== Pseudomonas aeruginosa spuC (Putrescine--pyruvate aminotransferase) ==

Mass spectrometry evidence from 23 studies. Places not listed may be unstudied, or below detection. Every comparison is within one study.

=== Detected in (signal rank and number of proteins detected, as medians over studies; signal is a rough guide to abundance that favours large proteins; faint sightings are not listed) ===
- pellicle biofilm: no. 91 of 1800 (1 study)
- cultured cells (Pseudomonas aeruginosa with Pseudomonas phage WCHPA-P1): no. 180 of 3400 (1 study)
- cultured cells: no. 270 of 2500 (18 studies, middle half 180 to 450)
- cultured cells (Pseudomonas aeruginosa with Pseudomonas phage phiKZ): no. 330 of 3000 (2 studies, 320 to 340)
- cultured cells (Pseudomonas aeruginosa with Achromobacter xylosoxidans): no. 350 of 840 (1 study)
- intracellular in epithelial cells (Pseudomonas aeruginosa with Homo sapiens): no. 980 of 4200 (1 study)

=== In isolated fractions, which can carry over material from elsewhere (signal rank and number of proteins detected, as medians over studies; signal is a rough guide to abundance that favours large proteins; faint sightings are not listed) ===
- cultured cells, cell surface: no. 240 of 930 (1 study)
- cultured cells, membranes: no. 500 of 3600 (1 study)
- cultured cells, soluble fraction: no. 440 of 2200 (1 study)